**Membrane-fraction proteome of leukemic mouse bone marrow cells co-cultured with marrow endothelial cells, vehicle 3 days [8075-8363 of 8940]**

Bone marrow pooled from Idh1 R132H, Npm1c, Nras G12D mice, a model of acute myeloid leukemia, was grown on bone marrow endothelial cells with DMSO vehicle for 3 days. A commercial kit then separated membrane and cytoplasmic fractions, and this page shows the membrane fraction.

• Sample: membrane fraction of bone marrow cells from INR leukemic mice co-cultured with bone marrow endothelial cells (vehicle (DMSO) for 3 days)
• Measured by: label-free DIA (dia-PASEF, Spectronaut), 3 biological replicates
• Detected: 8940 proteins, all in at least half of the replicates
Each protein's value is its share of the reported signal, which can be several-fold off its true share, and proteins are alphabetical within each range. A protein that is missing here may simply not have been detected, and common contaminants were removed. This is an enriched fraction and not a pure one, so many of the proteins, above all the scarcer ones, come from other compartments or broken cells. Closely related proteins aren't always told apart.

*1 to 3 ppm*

| gene | accession |
| --- | --- |
| Ablim1 | Q8K4G5 |
| Abtb1 | Q99LJ2 |
| Acp5 | Q05117 |
| Adap2 | Q8R2V5 |
| Adat1 | Q9JHI2 |
| Adgrg7 | Q8BM96 |
| Adgrl1 | Q80TR1 |
| Agap1 | Q8BXK8 |
| Akirin2 | B1AXD8 |
| Aktip | Q64362 |
| Als2cl | Q60I26 |
| Amn1 | B8JKV0 |
| Angel1 | Q8VCU0 |
| Apobec1 | P51908 |
| Arhgap39 | P59281 |
| Arhgef28 | P97433 |
| Arhgef39 | Q66JY6 |
| Arid5a | Q3U108 |
| Arl4c | P61208 |
| Atat1 | Q8K341 |
| Atf3 | Q60765 |
| Axin1 | O35625 |
| Baz2b | A2AUY4 |
| Bclaf3 | A2AG58 |
| Bcorl1 | A2AQH4 |
| Birc5 | O70201 |
| Brf1 | Q8CFK2 |
| Bsdc1 | Q80Y55 |
| C1qa | P98086 |
| C1s1 | Q8CG14 |
| Cadm4 | Q8R464 |
| Cbx2 | P30658 |
| Cbx8 | Q9QXV1 |
| Ccdc15 | Q8C9M2 |
| Ccdc43 | Q9CR29 |
| Ccdc77 | Q9CZH8 |
| Ccndbp1 | Q3TVC7 |
| Cd36 | Q08857 |
| Cd80 | Q00609 |
| Cdc26 | Q99JP4 |
| Cdc42bpa | Q3UU96 |
| Cenpq | Q9CPQ5 |
| Cep57l1 | Q8VDS7 |
| Chd6 | A3KFM7 |
| Chml | Q9QZD5 |
| Cinp | Q9D0V8 |
| Cisd3 | B1AR13 |
| Ckap2l | Q7TS74 |
| Clstn1 | Q9EPL2 |
| Clu | Q06890 |
| Cluap1 | Q8R3P7 |
| Cnrip1 | Q5M8N0 |
| COA4 | Q8BT51 |
| Commd8 | Q9CZG3 |
| Crebbp | P45481 |
| Cxcr1 | Q810W6 |
| Dcaf6 | Q9DC22 |
| Dcbld2 | Q91ZV3 |
| Dctpp1 | Q9QY93 |
| Ddhd1 | Q80YA3 |
| Ddx31 | Q6NZQ2 |
| Dennd2c | Q6P9P8 |
| Det1 | Q9D0A0 |
| Dus4l | Q32M08 |
| E2f3 | O35261 |
| Ebna1bp2 | Q9D903 |
| Eif4ebp1 | Q60876 |
| Elac1 | Q8VEB6 |
| Entrep3 | Q5HZJ5 |
| Epb41l1 | Q9Z2H5 |
| Esco1 | Q69Z69 |
| Evi5 | P97366 |
| Ezh1 | P70351 |
| Fan1 | Q69ZT1 |
| Fancf | E9Q5Z5 |
| Fastk | Q9JIX9 |
| Fbxl15 | Q91W61 |
| Fbxw2 | Q60584 |
| Fiz1 | Q9WTJ4 |
| Fnbp1l | Q8K012 |
| Fosl1 | P48755 |
| Frmd4a | Q8BIE6 |
| Fsaf1 | Q8CIL4 |
| Fv1 | P70213 |
| Galnt11 | Q921L8 |
| Gdf15 | Q9Z0J7 |
| Gfod2 | Q9CYH5 |
| Gid8 | Q9D7M1 |
| Gins2 | Q9D600 |
| Glyat | Q91XE0 |
| Gnb1l | Q9EQ15 |
| Gpd1 | P13707 |
| Gpr137 | Q80ZU9 |
| Gpsm2 | Q8VDU0 |
| Gpx3 | P46412 |
| Grcc10 | O35127 |
| Gsta4 | P24472 |
| Hes1 | P35428 |
| Hexim1 | Q8R409 |
| Hif1a | Q61221 |
| Hoxb9 | P20615 |
| Hpx | Q91X72 |
| Ifit2 | Q64112 |
| Ifrd1 | P19182 |
| Ift172 | Q6VH22 |
| Il18rap | Q9Z2B1 |
| Il36g | Q8R460 |
| Ing5 | Q9D8Y8 |
| Inpp5e | Q9JII1 |
| Itpkc | Q7TS72 |
| Jcad | Q5DTX6 |
| Junb | P09450 |
| Kbtbd11 | Q8BNW9 |
| Kcmf1 | Q80UY2 |
| Kcnk13 | Q8R1P5 |
| Kctd9 | Q80UN1 |
| Klf16 | P58334 |
| Klhl36 | Q8R124 |
| Kri1 | Q8VDQ9 |
| Lats2 | Q7TSJ6 |
| Lgalsl | Q8VED9 |
| Lifr | P42703 |
| Limk2 | O54785 |
| Lins1 | Q3U1D0 |
| Lmbr1 | Q9JIT0 |
| Lmo2 | P25801 |
| Lnx2 | Q91XL2 |
| Lrrk2 | Q5S006 |
| Ltbp3 | Q61810 |
| Lyst | P97412 |
| Map3k2 | Q61083 |
| Map4k3 | Q99JP0 |
| Mb21d2 | Q8C525 |
| Mblac1 | Q8BWY4 |
| Mctp2 | Q5RJH2 |
| Mettl22 | Q8R1C6 |
| Mettl6 | Q8BVH9 |
| Mical3 | Q8CJ19 |
| Mpv17l2 | Q8VIK2 |
| Msantd2 | Q6NZR2 |
| Msrb2 | Q78J03 |
| Mtbp | Q8BJS8 |
| Mtif3 | Q9CZD5 |
| Mxd1 | P50538 |
| Naa60 | Q9DBU2 |
| Nectin1 | Q9JKF6 |
| Nfkbia | Q9Z1E3 |
| Nfkbib | Q60778 |
| Nfx1 | B1AY10 |
| Nfya | P23708 |
| Nkap | Q9D0F4 |
| Nlrp1a | Q2LKU9 |
| Nod2 | Q8K3Z0 |
| Nr2c2ap | Q3TV70 |
| Nsun3 | Q8CCT7 |
| Ntng2 | Q8R4F1 |
| Nudt22 | Q9DD16 |
| Oaz1 | P54369 |
| Olfm2 | Q8BM13 |
| Oosp2 | Q4FZG8 |
| P33monox | Q9DBN4 |
| Paxx | Q8K0Y7 |
| Pcdh12 | O55134 |
| Pde10a | Q8CA95 |
| Pde8a | O88502 |
| Pea15 | Q62048 |
| Pex7 | P97865 |
| Pf4 | Q9Z126 |
| Pgap3 | A2A559 |
| Phf21a | Q6ZPK0 |
| Phldb2 | Q8K1N2 |
| Pik3r5 | Q5SW28 |
| Pja1 | O55176 |
| Pkp1 | P97350 |
| Plekhm3 | Q8BM47 |
| Plxdc1 | Q91ZV7 |
| Pmm1 | O35621 |
| Polh | Q9JJN0 |
| Polr2k | Q63871 |
| Pphln1 | Q8K2H1 |
| Ppip5k1 | A2ARP1 |
| Ppm1m | Q8BU27 |
| Ppp1r15b | Q8BFW3 |
| Ppp6r2 | Q8R3Q2 |
| Prkab2 | Q6PAM0 |
| Prkce | P16054 |
| Pwwp3b | Q4VA55 |
| Q3TQI7 | Q3TQI7 |
| Q3TTL0 | Q3TTL0 |
| Rab20 | P35295 |
| Rab42 | Q0PD08 |
| Rabep2 | Q91WG2 |
| Rad17 | Q6NXW6 |
| Ramp2 | Q9WUP0 |
| Rapgef5 | Q8C0Q9 |
| Rassf9 | Q8K342 |
| Rbm43 | Q99J64 |
| Rc3h2 | P0C090 |
| Rchy1 | Q9CR50 |
| Rcor2 | Q8C796 |
| Relb | Q04863 |
| Reps2 | Q80XA6 |
| Rere | Q80TZ9 |
| Rev3l | Q61493 |
| Rfwd3 | Q8CIK8 |
| Rfx3 | P48381 |
| Rgs20 | Q9QZB1 |
| Rhbdf1 | Q6PIX5 |
| Ric8b | Q80XE1 |
| Rilpl2 | Q99LE1 |
| Rmnd5b | Q91YQ7 |
| Rnf157 | Q3TEL6 |
| Rnf19a | P50636 |
| Rnf19b | A2A7Q9 |
| Rnf6 | Q9DBU5 |
| Rpain | Q9CWY9 |
| Rpe | Q8VEE0 |
| Rtkn2 | Q14B46 |
| S1pr4 | Q9Z0L1 |
| Sdr42e1 | Q9D665 |
| Selenop | P70274 |
| Sema7a | Q9QUR8 |
| Serpinb8 | O08800 |
| Sesn3 | Q9CYP7 |
| Setd5 | Q5XJV7 |
| Sh2b3 | O09039 |
| Sh3bgrl2 | Q8BG73 |
| Sik2 | Q8CFH6 |
| Sipa1l2 | Q80TE4 |
| Slc25a38 | Q91XD8 |
| Slc25a43 | A2A3V2 |
| Slc41a2 | Q8BYR8 |
| Slfn2 | Q9Z0I6 |
| Snrnp35 | Q9D384 |
| Snx24 | Q9CRB0 |
| Sorcs2 | Q9EPR5 |
| Sowahc | Q8C0J6 |
| Spaca9 | Q7TPM5 |
| Spag4 | Q9JJF2 |
| Spag5 | Q7TME2 |
| Spata6 | Q3U6K5 |
| Ssh1 | Q76I79 |
| Stimate | Q3UF25 |
| Stoml1 | Q8CI66 |
| Ston2 | Q8BZ60 |
| Sytl4 | Q9R0Q1 |
| Tacc2 | Q9JJG0 |
| Taf9 | Q8VI33 |
| Tcf20 | Q9EPQ8 |
| Ten1 | Q9D7K2 |
| Tent2 | Q91YI6 |
| Tepsin | Q3U3N6 |
| Tex9 | Q9D845 |
| Tgfb3 | P17125 |
| Tgs1 | Q923W1 |
| Thra | P63058 |
| Timm8a1 | Q9WVA2 |
| Tjp3 | Q9QXY1 |
| Tnfrsf21 | Q9EPU5 |
| Tnfsf12 | O54907 |
| Tnip2 | Q99JG7 |
| Traf3ip1 | Q149C2 |
| Trak1 | Q6PD31 |
| Trdmt1 | O55055 |
| Trim41 | Q5NCC3 |
| Trim68 | Q8K243 |
| Trip6 | Q9Z1Y4 |
| Tsr3 | Q5HZH2 |
| Ttc3 | O88196 |
| Ube3d | Q8BX13 |
| Ubl7 | Q91W67 |
| Ublcp1 | Q8BGR9 |
| Ubn1 | Q4G0F8 |
| Uqcr11 | Q9CPX8 |
| Urgcp | Q5NCI0 |
| Utp14b | Q6EJB6 |
| Utp23 | Q9CX11 |
| Wdcp | Q6NV72 |
| Wdr54 | Q9R0D8 |
| Wrap73 | Q9JM98 |
| Zbtb22 | Q9Z0G7 |
| Zfp292 | Q9Z2U2 |
| Zfp809 | G3X9G7 |
| Zgpat | Q8VDM1 |
| Zhx3 | Q8C0Q2 |
| Znf652 | Q5DU09 |
| Znhit1 | Q8R331 |
| Zscan26 | Q5RJ54 |
| Zzz3 | Q6KAQ7 |